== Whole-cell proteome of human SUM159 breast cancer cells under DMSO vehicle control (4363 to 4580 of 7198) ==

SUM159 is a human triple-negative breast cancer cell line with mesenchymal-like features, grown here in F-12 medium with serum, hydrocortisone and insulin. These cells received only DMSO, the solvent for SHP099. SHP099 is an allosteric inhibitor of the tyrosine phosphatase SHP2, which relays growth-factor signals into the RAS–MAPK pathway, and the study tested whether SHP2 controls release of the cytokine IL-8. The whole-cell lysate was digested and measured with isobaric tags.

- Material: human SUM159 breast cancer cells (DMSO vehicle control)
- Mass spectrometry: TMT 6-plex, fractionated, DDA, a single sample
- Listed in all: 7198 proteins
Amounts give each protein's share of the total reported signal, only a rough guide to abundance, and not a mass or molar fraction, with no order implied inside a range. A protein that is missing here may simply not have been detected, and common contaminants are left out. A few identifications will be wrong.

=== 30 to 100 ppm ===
- AAGAB – Alpha- and gamma-adaptin-binding protein p34
- ABI2 – Abl interactor 2
- ABLIM2 – Actin-binding LIM protein 2
- ADAM17 – Disintegrin and metalloproteinase domain-containing protein 17
- ANKRD11 – Ankyrin repeat domain-containing protein 11
- ANO10 – Anoctamin-10
- ANTXR1 – Anthrax toxin receptor 1
- ARIH2 – E3 ubiquitin-protein ligase ARIH2
- ARNT – Aryl hydrocarbon receptor nuclear translocator
- ATG4B – Cysteine protease ATG4B
- ATG5 – Autophagy protein 5
- B3GAT3 – Galactosylgalactosylxylosylprotein 3-beta-glucuronosyltransferase 3
- C11orf54 – Ester hydrolase C11orf54
- CANT1 – Soluble calcium-activated nucleotidase 1
- CCDC134 – Coiled-coil domain-containing protein 134
- CD46 – Membrane cofactor protein
- CD47 – Leukocyte surface antigen CD47
- CENPC – Centromere protein C
- CENPM – Centromere protein M
- CENPU – Centromere protein U
- CNNM3 – Metal transporter CNNM3
- COA6 – Cytochrome c oxidase assembly factor 6 homolog
- COL28A1 – Collagen alpha-1(XXVIII) chain
- COX18 – COX18 protein
- DES – Desmin
- DNAAF2 – Protein kintoun
- DVL1 – Segment polarity protein dishevelled homolog DVL-1
- DYM – Dymeclin
- ENSEMBL:ENSBTAP00000037665 – (Bos taurus) similar to Pregnancy zone protein, partial
- EXOSC5 – Exosome complex component RRP46
- F13A1 – Coagulation factor XIII A chain
- FAIM – Fas apoptotic inhibitory molecule 1
- FSAF1 – 40S small subunit processome assembly factor 1
- GDPD1 – Lysophospholipase D GDPD1
- GLTP – Glycolipid transfer protein
- GNA15 – Guanine nucleotide-binding protein subunit alpha-15
- GOLM2 – Protein GOLM2
- GOLPH3L – Golgi phosphoprotein 3-like
- HDAC6 – Protein deacetylase HDAC6
- HDDC2 – 5'-deoxynucleotidase HDDC2
- HSCB – Iron-sulfur cluster co-chaperone protein HscB
- HTRA2 – Serine protease HTRA2, mitochondrial
- ICMT – Protein-S-isoprenylcysteine O-methyltransferase
- IFITM3 – Interferon-induced transmembrane protein 3
- IFT81 – Intraflagellar transport protein 81 homolog
- INTS11 – Integrator complex subunit 11
- IRGQ – Immunity-related GTPase family Q protein
- JUN – Transcription factor Jun
- KAT2A – Histone acetyltransferase KAT2A
- LANCL1 – Glutathione S-transferase LANCL1
- LCLAT1 – Lysocardiolipin acyltransferase 1
- LMAN2L – VIP36-like protein
- LSM1 – U6 snRNA-associated Sm-like protein LSm1
- MAN1A2 – Mannosyl-oligosaccharide 1,2-alpha-mannosidase IB
- MED15 – Mediator of RNA polymerase II transcription subunit 15
- MED29 – Intersex-like (Drosophila)
- MEN1 – Menin
- METTL16 – RNA N(6)-adenosine-methyltransferase METTL16
- MIB1 – E3 ubiquitin-protein ligase MIB1
- MMAB – Corrinoid adenosyltransferase MMAB
- MROH1 – Maestro heat-like repeat-containing protein family member 1
- MTSS1 – Protein MTSS 1
- NAGK – N-acetyl-D-glucosamine kinase
- NCOA7 – Nuclear receptor coactivator 7
- NDUFB4 – NADH dehydrogenase [ubiquinone] 1 beta subcomplex subunit 4
- NDUFB8 – NADH dehydrogenase [ubiquinone] 1 beta subcomplex subunit 8, mitochondrial
- NFIA – Nuclear factor 1 A-type
- NFYB – Nuclear transcription factor Y subunit beta
- NPAT – Protein NPAT
- NRAS – GTPase NRas
- NUP43 – Nucleoporin Nup43
- OFD1 – Centriole and centriolar satellite protein OFD1
- PAG1 – Phosphoprotein associated with glycosphingolipid-enriched microdomains 1
- PCID2 – PCI domain-containing protein 2
- PDLIM3 – PDZ and LIM domain protein 3
- PGGT1B – Geranylgeranyl transferase type-1 subunit beta
- PHF15 – PHD finger protein 15, isoform CRA_d
- PIP5K1C – Phosphatidylinositol 4-phosphate 5-kinase type-1 gamma
- POU2F1 – POU domain, class 2, transcription factor 1
- PREB – Guanine nucleotide-exchange factor SEC12
- PRKAR1B – cAMP-dependent protein kinase type I-beta regulatory subunit
- QARS – Glutamine--tRNA ligase
- RAB29 – Ras-related protein Rab-7L1
- RAC2 – Ras-related C3 botulinum toxin substrate 2
- RPA3 – Replication protein A 14 kDa subunit
- RREB1 – Ras-responsive element-binding protein 1
- RUFY2 – RUN and FYVE domain-containing protein 2
- SIPA1 – Signal-induced proliferation-associated protein 1
- SIRT2 – NAD-dependent protein deacetylase sirtuin-2
- SLC25A15 – Mitochondrial ornithine transporter 1
- SMPD4 – Sphingomyelin phosphodiesterase 4
- SPRY4 – Protein sprouty homolog 4
- SSNA1 – Microtubule nucleation factor SSNA1
- SYF2 – Pre-mRNA-splicing factor SYF2
- SYNGR2 – Synaptogyrin-2
- SYNJ1 – Synaptojanin-1
- TAOK2 – Serine/threonine-protein kinase TAO2
- TBC1D24 – TBC1 domain family member 24
- TCAF2 – TRPM8 channel-associated factor 2
- TJAP1 – Tight junction-associated protein 1
- TNFAIP8 – Tumor necrosis factor alpha-induced protein 8
- TOR1B – Torsin-1B
- TPCN1 – Two pore channel protein 1
- TRIM3 – Tripartite motif-containing protein 3
- TRMT10A – tRNA methyltransferase 10 homolog A
- TSEN34 – tRNA-splicing endonuclease subunit Sen34
- TSPYL1 – Testis-specific Y-encoded-like protein 1
- UBE2G1 – Ubiquitin-conjugating enzyme E2 G1
- UHRF2 – E3 ubiquitin-protein ligase UHRF2
- VIPAS39 – Spermatogenesis-defective protein 39 homolog
- WFS1 – Wolframin
- WIPI2 – WD repeat domain phosphoinositide-interacting protein 2
- ZKSCAN1 – Zinc finger protein with KRAB and SCAN domains 1
- ZNF706 – Zinc finger protein 706
- ZNF800 – Zinc finger protein 800

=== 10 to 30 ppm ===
- ABHD14B – Putative protein-lysine deacylase ABHD14B
- AKR7A2 – Aflatoxin B1 aldehyde reductase member 2
- AMD1 – S-adenosylmethionine decarboxylase proenzyme
- AMOTL2 – Angiomotin-like protein 2
- AOX1 – Aldehyde oxidase
- ARFRP1 – ADP-ribosylation factor-related protein 1
- ARHGEF18 – Rho guanine nucleotide exchange factor 18
- ARIH1 – E3 ubiquitin-protein ligase ARIH1
- ATP9A – Probable phospholipid-transporting ATPase IIA
- AXL – Tyrosine-protein kinase receptor UFO
- CACTIN – Splicing factor Cactin
- CARMIL2 – Capping protein, Arp2/3 and myosin-I linker protein 2
- CD320 – CD320 antigen
- CDS2 – Phosphatidate cytidylyltransferase 2
- CKAP2 – Cytoskeleton-associated protein 2
- CNPY4 – Protein canopy homolog 4
- COG6 – Conserved oligomeric Golgi complex subunit 6
- COMMD9 – COMM domain-containing protein 9
- COX15 – Heme A synthase COX15
- CTU1 – Cytoplasmic tRNA 2-thiolation protein 1
- DNAJC25 – DnaJ homolog subfamily C member 25
- DPYD – Dihydropyrimidine dehydrogenase [NADP(+)]
- ERCC4 – DNA repair endonuclease XPF
- FADD – FAS-associated death domain protein
- FAM177A1 – Protein FAM177A1
- FBLN1 – Fibulin-1
- FBXO38 – F-box only protein 38
- FLAD1 – FAD synthase
- FLT4 – Vascular endothelial growth factor receptor 3
- FRMD4A – FERM domain-containing protein 4A
- GABPA – GA-binding protein alpha chain
- GSTZ1 – Maleylacetoacetate isomerase
- HLCS – Biotin--protein ligase
- JMJD6 – Bifunctional arginine demethylase and lysyl-hydroxylase JMJD6
- KAT8 – Histone acetyltransferase KAT8
- L2HGDH – L-2-hydroxyglutarate dehydrogenase, mitochondrial
- LENG8 – Leukocyte receptor cluster member 8
- LRIF1 – Ligand-dependent nuclear receptor-interacting factor 1
- MADD – MAP kinase-activating death domain protein
- MB21D2 – Nucleotidyltransferase MB21D2
- MCEE – Methylmalonyl-CoA epimerase, mitochondrial
- MFGE8 – Lactadherin
- MRM3 – rRNA methyltransferase 3, mitochondrial
- MRPL35 – Large ribosomal subunit protein bL35m
- MYO1D – Unconventional myosin-Id
- N4BP1 – NEDD4-binding protein 1
- NAGLU – Alpha-N-acetylglucosaminidase
- NANP – N-acylneuraminate-9-phosphatase
- NCBP3 – Nuclear cap-binding protein subunit 3
- NCOA4 – Nuclear receptor coactivator 4
- NDUFA13 – NADH dehydrogenase [ubiquinone] 1 alpha subcomplex subunit 13
- NECAP1 – Adaptin ear-binding coat-associated protein 1
- NSD3 – Histone-lysine N-methyltransferase NSD3
- PLD3 – 5'-3' exonuclease PLD3
- PLEKHG3 – Pleckstrin homology domain-containing family G member 3
- PLEKHJ1 – Pleckstrin homology domain-containing family J member 1
- PLEKHO2 – Pleckstrin homology domain-containing family O member 2
- PMF1 – Polyamine-modulated factor 1
- POLR2G – DNA-directed RNA polymerase II subunit RPB7
- PREX1 – Phosphatidylinositol 3,4,5-trisphosphate-dependent Rac exchanger 1 protein
- PRNP – Major prion protein
- PRPSAP2 – Phosphoribosyl pyrophosphate synthase-associated protein 2
- RBBP9 – Serine hydrolase RBBP9
- RBM5 – RNA-binding protein 5
- RERE – Arginine-glutamic acid dipeptide repeats protein
- RLF – Zinc finger protein Rlf
- RPUSD3 – Mitochondrial mRNA pseudouridine synthase RPUSD3
- RUFY3 – Protein RUFY3
- RUSC2 – AP-4 complex accessory subunit RUSC2
- SCRN3 – Secernin-3
- SECISBP2L – Selenocysteine insertion sequence-binding protein 2-like
- SF3B5 – Splicing factor 3B subunit 5
- SHTN1 – Shootin-1
- SIRT3 – NAD-dependent protein deacetylase sirtuin-3, mitochondrial
- SLC6A6 – Transporter
- SLC7A6 – Y+L amino acid transporter 2
- SNAPC1 – snRNA-activating protein complex subunit 1
- SNRNP27 – U4/U6.U5 small nuclear ribonucleoprotein 27 kDa protein
- SNRPE – Small nuclear ribonucleoprotein E
- SRPX – Sushi repeat-containing protein SRPX
- SUV39H1 – Histone-lysine N-methyltransferase SUV39H1
- SWT1 – Transcriptional protein SWT1
- TBP – TATA-box-binding protein
- TIMM22 – Mitochondrial import inner membrane translocase subunit Tim22
- TP53I3 – Quinone oxidoreductase PIG3
- TRIT1 – tRNA dimethylallyltransferase
- TRMT11 – tRNA (guanine(10)-N(2))-methyltransferase TRMT11
- TSEN54 – tRNA-splicing endonuclease subunit Sen54
- TTC33 – Tetratricopeptide repeat protein 33
- TTN – Titin
- TUBGCP4 – Gamma-tubulin complex component 4
- UBE2E1 – Ubiquitin-conjugating enzyme E2 E1
- UBE2J2 – Ubiquitin-conjugating enzyme E2 J2
- ULK3 – Serine/threonine-protein kinase ULK3
- VARS2 – Valine--tRNA ligase, mitochondrial
- VPS52 – Vacuolar protein sorting-associated protein 52 homolog
- WDR89 – WD repeat-containing protein 89
- ZBED1 – E3 SUMO-protein ligase ZBED1
- ZBTB21 – Zinc finger and BTB domain-containing protein 21
- ZC3HAV1L – Zinc finger CCCH-type antiviral protein 1-like
- ZGPAT – Zinc finger CCCH-type with G patch domain-containing protein
- ZNF592 – Zinc finger protein 592
- ZSWIM8 – Zinc finger SWIM domain-containing protein 8